LOC106577505 (Apolipoprotein A-IV-like), Salmo salar

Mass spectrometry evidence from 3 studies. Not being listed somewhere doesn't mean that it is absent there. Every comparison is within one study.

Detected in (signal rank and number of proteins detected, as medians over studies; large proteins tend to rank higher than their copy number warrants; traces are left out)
* blood plasma  rank 130 of 370 (1 study)
* blood serum  rank 190 of 440 (1 study)
* telencephalon  rank 4000 of 9700 (1 study)
* pituitary gland  rank 5200 of 9400 (1 study)
* cerebellum  rank 5500 of 9300 (1 study)